Title: ISOC1 – Isochorismatase domain containing 1, Macaca fascicularis

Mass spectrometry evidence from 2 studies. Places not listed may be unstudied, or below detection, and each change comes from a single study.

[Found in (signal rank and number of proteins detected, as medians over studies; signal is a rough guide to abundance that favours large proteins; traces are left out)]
spinal cord — #1200 of 5200 (1 study)
liver — #2200 of 4300 (1 study)
cerebral cortex — #2800 of 5300 (1 study)